== Guanidine-extracted insoluble proteins of human aortic smooth muscle cell engineered vascular tissues (rows 1–206 of 7844) ==

Engineered vascular tissues were grown from primary human aortic smooth muscle cells cast in fibrin hydrogels, in which the cells deposit new extracellular matrix. After the soluble proteins were removed with a Triton X-100/SDS lysis buffer, the remaining pellet was extracted with 4 M guanidine hydrochloride. This recovers poorly soluble, crosslinked matrix proteins. The extract was deglycosylated before digestion.

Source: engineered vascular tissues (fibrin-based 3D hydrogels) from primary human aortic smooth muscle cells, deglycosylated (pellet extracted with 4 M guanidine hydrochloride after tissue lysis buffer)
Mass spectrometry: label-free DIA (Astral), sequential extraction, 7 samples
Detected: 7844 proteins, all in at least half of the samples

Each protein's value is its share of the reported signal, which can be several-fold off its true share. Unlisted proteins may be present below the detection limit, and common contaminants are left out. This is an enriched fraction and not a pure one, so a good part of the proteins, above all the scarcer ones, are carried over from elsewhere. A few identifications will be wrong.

{"gene_name": "VIM", "accession": "P08670", "amount (%)": 19, "annotated_in": "cytoplasm and cytoskeleton"}
{"gene_name": "ACTB", "accession": "P60709", "amount (%)": 4.1, "annotated_in": "cytoplasm and cytoskeleton"}
{"gene_name": "P62803", "accession": "P62803", "amount (%)": 3.9, "annotated_in": "nucleus and chromosome"}
{"gene_name": "H2AC20/H2AJ", "accession": "A1A4R1", "amount (%)": 2.8, "annotated_in": "nucleus and chromosome"}
{"gene_name": "H2BC12/H2BC5/H2BC4", "accession": "O60814", "amount (%)": 2.7, "annotated_in": "nucleus and chromosome"}
{"gene_name": "LMNA", "accession": "P02545", "amount (%)": 1.6, "annotated_in": "nucleus and nucleoplasm"}
{"gene_name": "FN1", "accession": "P02751", "amount (%)": 1.5, "annotated_in": "secreted and extracellular space"}
{"gene_name": "COL1A1", "accession": "P02452", "amount (%)": 1.4, "annotated_in": "secreted and extracellular space"}
{"gene_name": "GAPDH", "accession": "P04406", "amount (%)": 1.1, "annotated_in": "cytoplasm and cytosol"}
{"gene_name": "H1-2", "accession": "P16403", "amount (%)": 0.99, "annotated_in": "nucleus and chromosome"}
{"gene_name": "COL6A3", "accession": "P12111", "amount (%)": 0.9, "annotated_in": "secreted and extracellular space"}
{"gene_name": "H1-5", "accession": "P16401", "amount (%)": 0.72, "annotated_in": "nucleus and chromosome"}
{"gene_name": "LMNB2", "accession": "Q03252", "amount (%)": 0.69, "annotated_in": "nucleus"}
{"gene_name": "TGM2", "accession": "P21980", "amount (%)": 0.59, "annotated_in": "cytoplasm and cytosol"}
{"gene_name": "TUBB4B", "accession": "P68371", "amount (%)": 0.59, "annotated_in": "cytoplasm and cytoskeleton"}
{"gene_name": "PKM", "accession": "P14618", "amount (%)": 0.52, "annotated_in": "cytoplasm and nucleus"}
{"gene_name": "COL6A2", "accession": "P12110", "amount (%)": 0.51, "annotated_in": "secreted and extracellular space"}
{"gene_name": "EEF1A1", "accession": "P68103", "amount (%)": 0.46, "annotated_in": "cytoplasm and nucleus"}
{"gene_name": "ANXA2", "accession": "P07355", "amount (%)": 0.46, "annotated_in": "secreted and extracellular space"}
{"gene_name": "TGFBI", "accession": "Q15582", "amount (%)": 0.44, "annotated_in": "secreted and extracellular space"}
{"gene_name": "TUBA1A", "accession": "Q71U36", "amount (%)": 0.44, "annotated_in": "cytoplasm and cytoskeleton"}
{"gene_name": "PFN1", "accession": "P07737", "amount (%)": 0.44, "annotated_in": "cytoplasm and cytoskeleton"}
{"gene_name": "COL1A2", "accession": "P08123", "amount (%)": 0.43, "annotated_in": "secreted and extracellular space"}
{"gene_name": "COL6A1", "accession": "P12109", "amount (%)": 0.39, "annotated_in": "secreted and extracellular space"}
{"gene_name": "HSPA8", "accession": "P11142", "amount (%)": 0.37, "annotated_in": "cytoplasm and melanosome"}
{"gene_name": "HNRNPU", "accession": "Q00839", "amount (%)": 0.34, "annotated_in": "nucleus and chromosome"}
{"gene_name": "HNRNPC", "accession": "P07910", "amount (%)": 0.34, "annotated_in": "nucleus"}
{"gene_name": "COL11A1", "accession": "P12107", "amount (%)": 0.34, "annotated_in": "secreted and extracellular space"}
{"gene_name": "HMGA1", "accession": "P17096", "amount (%)": 0.34, "annotated_in": "nucleus and chromosome"}
{"gene_name": "MYH9", "accession": "P35579", "amount (%)": 0.33, "annotated_in": "cytoplasm and cytoskeleton"}
{"gene_name": "ATP5F1B", "accession": "P06576", "amount (%)": 0.33, "annotated_in": "mitochondrion"}
{"gene_name": "TUBB3", "accession": "Q13509", "amount (%)": 0.32, "annotated_in": "cytoplasm and cytoskeleton"}
{"gene_name": "PPIB", "accession": "P23284", "amount (%)": 0.32, "annotated_in": "virion and endoplasmic reticulum"}
{"gene_name": "RPL18", "accession": "Q07020", "amount (%)": 0.31, "annotated_in": "cytoplasm and cytosol"}
{"gene_name": "HSP90B1", "accession": "P14625", "amount (%)": 0.3, "annotated_in": "endoplasmic reticulum and sarcoplasmic reticulum lumen"}
{"gene_name": "RPL13", "accession": "P26373", "amount (%)": 0.28, "annotated_in": "cytoplasm"}
{"gene_name": "HSP90AB1", "accession": "P08238", "amount (%)": 0.28, "annotated_in": "cytoplasm and melanosome"}
{"gene_name": "RPL27A", "accession": "P46776", "amount (%)": 0.27, "annotated_in": "cytoplasm"}
{"gene_name": "CTSB", "accession": "P07858", "amount (%)": 0.26, "annotated_in": "lysosome and melanosome"}
{"gene_name": "RPL4", "accession": "P36578", "amount (%)": 0.25, "annotated_in": "cytoplasm"}
{"gene_name": "ENO1", "accession": "P06733", "amount (%)": 0.25, "annotated_in": "cytoplasm and cell membrane"}
{"gene_name": "LGALS1", "accession": "P09382", "amount (%)": 0.24, "annotated_in": "secreted and extracellular space"}
{"gene_name": "HSPA6", "accession": "P17066", "amount (%)": 0.23, "annotated_in": ""}
{"gene_name": "RPS9", "accession": "A6QLG5", "amount (%)": 0.22, "annotated_in": "cytoplasm and nucleus"}
{"gene_name": "RPL14", "accession": "P50914", "amount (%)": 0.21, "annotated_in": "cytoplasm"}
{"gene_name": "CFL1", "accession": "P23528", "amount (%)": 0.21, "annotated_in": "nucleus and cytoplasm"}
{"gene_name": "ATP5F1A", "accession": "P25705", "amount (%)": 0.21, "annotated_in": "mitochondrion and cell membrane"}
{"gene_name": "HSPA5", "accession": "P11021", "amount (%)": 0.2, "annotated_in": "endoplasmic reticulum and melanosome"}
{"gene_name": "HNRNPA3", "accession": "P51991", "amount (%)": 0.2, "annotated_in": "nucleus"}
{"gene_name": "MVP", "accession": "Q14764", "amount (%)": 0.2, "annotated_in": "cytoplasm and nucleus"}
{"gene_name": "COL3A1", "accession": "P02461", "amount (%)": 0.2, "annotated_in": "secreted and extracellular space"}
{"gene_name": "SERPINH1", "accession": "P50454", "amount (%)": 0.2, "annotated_in": "endoplasmic reticulum"}
{"gene_name": "ANXA5", "accession": "P08758", "amount (%)": 0.2, "annotated_in": ""}
{"gene_name": "CALR", "accession": "P27797", "amount (%)": 0.19, "annotated_in": "endoplasmic reticulum and cytoplasm"}
{"gene_name": "RPS3", "accession": "P23396", "amount (%)": 0.19, "annotated_in": "cytoplasm and nucleus"}
{"gene_name": "RPS16", "accession": "P62249", "amount (%)": 0.18, "annotated_in": "cytoplasm and nucleus"}
{"gene_name": "RPS2", "accession": "P15880", "amount (%)": 0.18, "annotated_in": "cytoplasm and nucleus"}
{"gene_name": "RPS8", "accession": "P62241", "amount (%)": 0.18, "annotated_in": "cytoplasm and membrane"}
{"gene_name": "RPS7", "accession": "A6H769", "amount (%)": 0.18, "annotated_in": "cytoplasm and cytoskeleton"}
{"gene_name": "RPL22", "accession": "P35268", "amount (%)": 0.17, "annotated_in": "cytoplasm"}
{"gene_name": "RPS4X", "accession": "P62701", "amount (%)": 0.17, "annotated_in": "cytoplasm and nucleus"}
{"gene_name": "HNRNPK", "accession": "P61978", "amount (%)": 0.17, "annotated_in": "cytoplasm and nucleus"}
{"gene_name": "VCAN", "accession": "P13611", "amount (%)": 0.16, "annotated_in": "secreted and extracellular space"}
{"gene_name": "SRSF3", "accession": "P84103", "amount (%)": 0.16, "annotated_in": "nucleus and cytoplasm"}
{"gene_name": "PDIA3", "accession": "P30101", "amount (%)": 0.16, "annotated_in": "endoplasmic reticulum and melanosome"}
{"gene_name": "RPL10", "accession": "P27635", "amount (%)": 0.16, "annotated_in": "cytoplasm"}
{"gene_name": "HNRNPA2B1", "accession": "P22626", "amount (%)": 0.16, "annotated_in": "nucleus and nucleoplasm"}
{"gene_name": "RPL28", "accession": "P46779", "amount (%)": 0.16, "annotated_in": "cytoplasm"}
{"gene_name": "RPL24", "accession": "P83731", "amount (%)": 0.16, "annotated_in": "cytoplasm"}
{"gene_name": "RPL23", "accession": "P62829", "amount (%)": 0.15, "annotated_in": "cytoplasm"}
{"gene_name": "H1-4", "accession": "P10412", "amount (%)": 0.15, "annotated_in": "nucleus and chromosome"}
{"gene_name": "RPS20", "accession": "P60866", "amount (%)": 0.15, "annotated_in": "cytoplasm"}
{"gene_name": "RPS3A", "accession": "P61247", "amount (%)": 0.15, "annotated_in": "cytoplasm and nucleus"}
{"gene_name": "PRDX1", "accession": "Q06830", "amount (%)": 0.15, "annotated_in": "cytoplasm and melanosome"}
{"gene_name": "RPS14", "accession": "P62263", "amount (%)": 0.14, "annotated_in": "cytoplasm and nucleus"}
{"gene_name": "RPL8", "accession": "P62917", "amount (%)": 0.14, "annotated_in": "cytoplasm"}
{"gene_name": "HNRNPA1", "accession": "P09651", "amount (%)": 0.14, "annotated_in": "nucleus and cytoplasm"}
{"gene_name": "RPL7A", "accession": "P62424", "amount (%)": 0.14, "annotated_in": "cytoplasm"}
{"gene_name": "F13A1", "accession": "P00488", "amount (%)": 0.14, "annotated_in": "cytoplasm and secreted"}
{"gene_name": "COL5A2", "accession": "P05997", "amount (%)": 0.14, "annotated_in": "secreted and extracellular space"}
{"gene_name": "RPS6", "accession": "P62753", "amount (%)": 0.14, "annotated_in": "cytoplasm and nucleus"}
{"gene_name": "SRSF1", "accession": "Q07955", "amount (%)": 0.14, "annotated_in": "cytoplasm and nucleus"}
{"gene_name": "MACROH2A1", "accession": "O75367", "amount (%)": 0.14, "annotated_in": "nucleus and chromosome"}
{"gene_name": "VDAC1", "accession": "P21796", "amount (%)": 0.14, "annotated_in": "mitochondrion and cell membrane"}
{"gene_name": "PLEC", "accession": "Q15149", "amount (%)": 0.13, "annotated_in": "cytoplasm and cytoskeleton"}
{"gene_name": "CTSD", "accession": "P07339", "amount (%)": 0.13, "annotated_in": "lysosome and melanosome"}
{"gene_name": "EMILIN1", "accession": "Q9Y6C2", "amount (%)": 0.13, "annotated_in": "secreted and extracellular space"}
{"gene_name": "HSPG2", "accession": "P98160", "amount (%)": 0.13, "annotated_in": "secreted and extracellular space"}
{"gene_name": "NONO", "accession": "Q15233", "amount (%)": 0.13, "annotated_in": "nucleus and nucleolus"}
{"gene_name": "RPL15", "accession": "P61313", "amount (%)": 0.13, "annotated_in": "cytoplasm"}
{"gene_name": "PTBP1", "accession": "P26599", "amount (%)": 0.13, "annotated_in": "nucleus"}
{"gene_name": "RPL6", "accession": "Q02878", "amount (%)": 0.13, "annotated_in": "cytoplasm and cytosol"}
{"gene_name": "NPM1", "accession": "P06748", "amount (%)": 0.12, "annotated_in": "nucleus and nucleolus"}
{"gene_name": "MYL6B", "accession": "P14649", "amount (%)": 0.12, "annotated_in": ""}
{"gene_name": "SYNCRIP", "accession": "O60506", "amount (%)": 0.12, "annotated_in": "cytoplasm and microsome"}
{"gene_name": "SFPQ", "accession": "P23246", "amount (%)": 0.12, "annotated_in": "nucleus and cytoplasm"}
{"gene_name": "EEF2", "accession": "P13639", "amount (%)": 0.12, "annotated_in": "cytoplasm and nucleus"}
{"gene_name": "CAVIN1", "accession": "Q6NZI2", "amount (%)": 0.12, "annotated_in": "membrane and caveola"}
{"gene_name": "DDX17", "accession": "Q92841", "amount (%)": 0.12, "annotated_in": "nucleus and nucleolus"}
{"gene_name": "RPL36AL", "accession": "Q969Q0", "amount (%)": 0.11, "annotated_in": "cytoplasm"}
{"gene_name": "RBMX", "accession": "P38159", "amount (%)": 0.11, "annotated_in": "nucleus"}
{"gene_name": "RPL26", "accession": "P61254", "amount (%)": 0.11, "annotated_in": "cytoplasm"}
{"gene_name": "GPNMB", "accession": "Q14956", "amount (%)": 0.11, "annotated_in": "cell membrane and melanosome membrane"}
{"gene_name": "DPYSL2", "accession": "Q16555", "amount (%)": 0.11, "annotated_in": "cytoplasm and cytosol"}
{"gene_name": "VDAC2", "accession": "P45880", "amount (%)": 0.11, "annotated_in": "mitochondrion and membrane"}
{"gene_name": "RPS13", "accession": "P62277", "amount (%)": 0.11, "annotated_in": "cytoplasm and nucleus"}
{"gene_name": "CLTC", "accession": "P49951", "amount (%)": 0.11, "annotated_in": "cytoplasmic vesicle membrane and membrane"}
{"gene_name": "HNRNPR", "accession": "O43390", "amount (%)": 0.11, "annotated_in": "nucleus and microsome"}
{"gene_name": "RACK1", "accession": "P63243", "amount (%)": 0.1, "annotated_in": "cell membrane and cytoplasm"}
{"gene_name": "RAB7A", "accession": "P51149", "amount (%)": 0.1, "annotated_in": "cytoplasmic vesicle and phagosome membrane"}
{"gene_name": "RPL3", "accession": "P39023", "amount (%)": 0.1, "annotated_in": "nucleus and nucleolus"}
{"gene_name": "RPS23", "accession": "P62266", "amount (%)": 0.1, "annotated_in": "cytoplasm and cytosol"}
{"gene_name": "VAT1", "accession": "Q99536", "amount (%)": 0.1, "annotated_in": "cytoplasm and mitochondrion"}
{"gene_name": "RPS25", "accession": "P62851", "amount (%)": 0.1, "annotated_in": "cytoplasm"}
{"gene_name": "GSTO1", "accession": "P78417", "amount (%)": 0.1, "annotated_in": "cytoplasm and cytosol"}
{"gene_name": "HNRNPD", "accession": "Q14103", "amount (%)": 0.1, "annotated_in": "nucleus and cytoplasm"}
{"gene_name": "GANAB", "accession": "Q14697", "amount (%)": 0.1, "annotated_in": "endoplasmic reticulum and Golgi"}
{"gene_name": "FLNA", "accession": "P21333", "amount (%)": 0.1, "annotated_in": "cytoplasm and cell cortex"}
{"gene_name": "KHDRBS1", "accession": "Q07666", "amount (%)": 0.099, "annotated_in": "nucleus and cytoplasm"}
{"gene_name": "RPL34", "accession": "P49207", "amount (%)": 0.099, "annotated_in": "cytoplasm and cytosol"}
{"gene_name": "HSPB1", "accession": "P04792", "amount (%)": 0.099, "annotated_in": "cytoplasm and nucleus"}
{"gene_name": "HTRA1", "accession": "Q92743", "amount (%)": 0.099, "annotated_in": "cell membrane and secreted"}
{"gene_name": "POSTN", "accession": "Q15063", "amount (%)": 0.098, "annotated_in": "Golgi and secreted"}
{"gene_name": "RPL7", "accession": "P18124", "amount (%)": 0.097, "annotated_in": "cytoplasm"}
{"gene_name": "RAP1B", "accession": "P61223", "amount (%)": 0.096, "annotated_in": "cell membrane and cytoplasm"}
{"gene_name": "CAPZB", "accession": "P47756", "amount (%)": 0.096, "annotated_in": "cytoplasm and cytoskeleton"}
{"gene_name": "RPL23A", "accession": "P62750", "amount (%)": 0.095, "annotated_in": "cytoplasm and nucleus"}
{"gene_name": "YWHAZ", "accession": "P63103", "amount (%)": 0.095, "annotated_in": "cytoplasm and melanosome"}
{"gene_name": "RPL18A", "accession": "Q02543", "amount (%)": 0.094, "annotated_in": "cytoplasm"}
{"gene_name": "TUFM", "accession": "P49411", "amount (%)": 0.093, "annotated_in": "mitochondrion"}
{"gene_name": "RPL12", "accession": "P30050", "amount (%)": 0.093, "annotated_in": "cytoplasm"}
{"gene_name": "RPL17", "accession": "P18621", "amount (%)": 0.093, "annotated_in": "cytoplasm"}
{"gene_name": "PCBP1", "accession": "Q15365", "amount (%)": 0.092, "annotated_in": "nucleus and cytoplasm"}
{"gene_name": "HP1BP3", "accession": "Q5SSJ5", "amount (%)": 0.091, "annotated_in": "nucleus and chromosome"}
{"gene_name": "RPL27", "accession": "P61353", "amount (%)": 0.09, "annotated_in": "cytoplasm and cytosol"}
{"gene_name": "FBL", "accession": "P22087", "amount (%)": 0.09, "annotated_in": "nucleus and nucleolus"}
{"gene_name": "TUBB6", "accession": "Q9BUF5", "amount (%)": 0.09, "annotated_in": "cytoplasm and cytoskeleton"}
{"gene_name": "HNRNPM", "accession": "P52272", "amount (%)": 0.09, "annotated_in": "nucleus and nucleolus"}
{"gene_name": "RAN", "accession": "P62826", "amount (%)": 0.089, "annotated_in": "nucleus and cytoplasm"}
{"gene_name": "AKR1C1", "accession": "Q04828", "amount (%)": 0.089, "annotated_in": "cytoplasm and cytosol"}
{"gene_name": "GNB1", "accession": "P62871", "amount (%)": 0.089, "annotated_in": ""}
{"gene_name": "GDI2", "accession": "P50395", "amount (%)": 0.088, "annotated_in": "cytoplasm and membrane"}
{"gene_name": "ACTN1", "accession": "P12814", "amount (%)": 0.087, "annotated_in": "cytoplasm and cytoskeleton"}
{"gene_name": "PGK1", "accession": "P00558", "amount (%)": 0.087, "annotated_in": "cytoplasm and cytosol"}
{"gene_name": "RPLP0", "accession": "P05388", "amount (%)": 0.086, "annotated_in": "nucleus and cytoplasm"}
{"gene_name": "SRSF7", "accession": "Q16629", "amount (%)": 0.086, "annotated_in": "nucleus and cytoplasm"}
{"gene_name": "RPL32", "accession": "P62910", "amount (%)": 0.086, "annotated_in": "cytoplasm"}
{"gene_name": "YWHAB", "accession": "P31946", "amount (%)": 0.086, "annotated_in": "cytoplasm and melanosome"}
{"gene_name": "MDH2", "accession": "P40926", "amount (%)": 0.086, "annotated_in": "mitochondrion"}
{"gene_name": "ANXA6", "accession": "P08133", "amount (%)": 0.086, "annotated_in": "cytoplasm and melanosome"}
{"gene_name": "HIST2H3D", "accession": "P84227", "amount (%)": 0.083, "annotated_in": "nucleus and chromosome"}
{"gene_name": "HSP90AA1", "accession": "P07900", "amount (%)": 0.083, "annotated_in": "nucleus and cytoplasm"}
{"gene_name": "HSPB6", "accession": "O14558", "amount (%)": 0.083, "annotated_in": "cytoplasm and nucleus"}
{"gene_name": "FSCN1", "accession": "Q16658", "amount (%)": 0.083, "annotated_in": "cytoplasm and cytosol"}
{"gene_name": "PCBP2", "accession": "Q15366", "amount (%)": 0.082, "annotated_in": "nucleus and cytoplasm"}
{"gene_name": "RPS18", "accession": "P62269", "amount (%)": 0.082, "annotated_in": "cytoplasm"}
{"gene_name": "HADHA", "accession": "P40939", "amount (%)": 0.081, "annotated_in": "mitochondrion"}
{"gene_name": "WDR1", "accession": "O75083", "amount (%)": 0.081, "annotated_in": "cytoplasm and cytoskeleton"}
{"gene_name": "ARHGDIA", "accession": "P52565", "amount (%)": 0.081, "annotated_in": "cytoplasm"}
{"gene_name": "RPL30", "accession": "P62888", "amount (%)": 0.08, "annotated_in": "cytoplasm"}
{"gene_name": "CYB5R3", "accession": "P00387", "amount (%)": 0.079, "annotated_in": "endoplasmic reticulum and mitochondrion"}
{"gene_name": "GNAI2", "accession": "P04899", "amount (%)": 0.079, "annotated_in": "cytoplasm and cytoskeleton"}
{"gene_name": "DDX3X", "accession": "O00571", "amount (%)": 0.078, "annotated_in": "cell membrane and nucleus"}
{"gene_name": "DHX9", "accession": "Q08211", "amount (%)": 0.078, "annotated_in": "nucleus and nucleoplasm"}
{"gene_name": "RPL11", "accession": "P62913", "amount (%)": 0.078, "annotated_in": "nucleus and nucleolus"}
{"gene_name": "RPSA", "accession": "P08865", "amount (%)": 0.078, "annotated_in": "cell membrane and cytoplasm"}
{"gene_name": "RPL5", "accession": "P46777", "amount (%)": 0.078, "annotated_in": "cytoplasm and nucleus"}
{"gene_name": "UGDH", "accession": "O60701", "amount (%)": 0.076, "annotated_in": ""}
{"gene_name": "RPS11", "accession": "P62280", "amount (%)": 0.075, "annotated_in": "cytoplasm and nucleus"}
{"gene_name": "TUBB", "accession": "P07437", "amount (%)": 0.075, "annotated_in": "cytoplasm and cytoskeleton"}
{"gene_name": "RPL13A", "accession": "P40429", "amount (%)": 0.075, "annotated_in": "cytoplasm"}
{"gene_name": "RPL10A", "accession": "P62906", "amount (%)": 0.075, "annotated_in": "cytoplasm"}
{"gene_name": "TPM4", "accession": "P67936", "amount (%)": 0.075, "annotated_in": "cytoplasm and cytoskeleton"}
{"gene_name": "MYL6", "accession": "P60660", "amount (%)": 0.075, "annotated_in": ""}
{"gene_name": "CAPZA1", "accession": "P52907", "amount (%)": 0.075, "annotated_in": "cytoplasm and cytoskeleton"}
{"gene_name": "ILF3", "accession": "Q12906", "amount (%)": 0.074, "annotated_in": "nucleus and nucleolus"}
{"gene_name": "RPL9", "accession": "P32969", "amount (%)": 0.074, "annotated_in": "cytoplasm"}
{"gene_name": "RPS27A", "accession": "P62979", "amount (%)": 0.074, "annotated_in": "cytoplasm and nucleus"}
{"gene_name": "MMP14", "accession": "P50281", "amount (%)": 0.074, "annotated_in": "cell membrane and melanosome"}
{"gene_name": "SERPINE2", "accession": "P07093", "amount (%)": 0.072, "annotated_in": "secreted and extracellular space"}
{"gene_name": "H2AZ1/H2AZ2", "accession": "P0C0S4", "amount (%)": 0.072, "annotated_in": "nucleus and chromosome"}
{"gene_name": "RHOA", "accession": "P61585", "amount (%)": 0.071, "annotated_in": "cell membrane and cytoplasm"}
{"gene_name": "RPN1", "accession": "P04843", "amount (%)": 0.071, "annotated_in": "endoplasmic reticulum and melanosome"}
{"gene_name": "SLC25A3", "accession": "Q00325", "amount (%)": 0.07, "annotated_in": "mitochondrion"}
{"gene_name": "HNRNPL", "accession": "P14866", "amount (%)": 0.07, "annotated_in": "nucleus and nucleoplasm"}
{"gene_name": "MATR3", "accession": "P43243", "amount (%)": 0.07, "annotated_in": "nucleus"}
{"gene_name": "LMNB1", "accession": "P20700", "amount (%)": 0.07, "annotated_in": "nucleus"}
{"gene_name": "TUBA4A", "accession": "P68366", "amount (%)": 0.069, "annotated_in": "cytoplasm and cytoskeleton"}
{"gene_name": "MYL12B/MYL9", "accession": "A4IF97", "amount (%)": 0.069, "annotated_in": ""}
{"gene_name": "FLNB", "accession": "O75369", "amount (%)": 0.068, "annotated_in": "cytoplasm and cell cortex"}
{"gene_name": "RPS27", "accession": "P42677", "amount (%)": 0.067, "annotated_in": "cytoplasm and nucleus"}
{"gene_name": "RPS15A", "accession": "P62244", "amount (%)": 0.067, "annotated_in": "cytoplasm and nucleus"}
{"gene_name": "RNH1", "accession": "P13489", "amount (%)": 0.067, "annotated_in": "cytoplasm and nucleus"}
{"gene_name": "TPI1", "accession": "P60174", "amount (%)": 0.067, "annotated_in": "cytoplasm"}
{"gene_name": "BGN", "accession": "P21810", "amount (%)": 0.066, "annotated_in": "secreted and extracellular space"}
{"gene_name": "HNRNPUL2", "accession": "Q1KMD3", "amount (%)": 0.066, "annotated_in": "nucleus"}
{"gene_name": "COL5A1", "accession": "P20908", "amount (%)": 0.066, "annotated_in": "secreted and extracellular space"}
{"gene_name": "C4B", "accession": "P0C0L5", "amount (%)": 0.065, "annotated_in": "secreted and synapse"}
{"gene_name": "PHB1", "accession": "P35232", "amount (%)": 0.065, "annotated_in": "mitochondrion and nucleus"}
{"gene_name": "CBR1", "accession": "P16152", "amount (%)": 0.065, "annotated_in": "cytoplasm"}
{"gene_name": "EEF1G", "accession": "P26641", "amount (%)": 0.064, "annotated_in": ""}
{"gene_name": "G6PD", "accession": "P11413", "amount (%)": 0.064, "annotated_in": "cytoplasm and cytosol"}
{"gene_name": "CANX", "accession": "P27824", "amount (%)": 0.064, "annotated_in": "endoplasmic reticulum and mitochondrion"}
{"gene_name": "EIF5A", "accession": "P63241", "amount (%)": 0.064, "annotated_in": "cytoplasm and nucleus"}
{"gene_name": "HNRNPH1", "accession": "P31943", "amount (%)": 0.064, "annotated_in": "nucleus and nucleoplasm"}
{"gene_name": "HSPA9", "accession": "P38646", "amount (%)": 0.063, "annotated_in": "mitochondrion and nucleus"}

Besides matrix proteins such as fibronectin, TGFBI and collagens I, VI and XI, this fraction is dominated by other detergent-resistant material: vimentin, histones, nuclear lamins and ribosomal proteins. It is therefore an insoluble residue enriched in matrix, not pure extracellular matrix. Transglutaminase 2, a matrix-crosslinking enzyme, ranks high.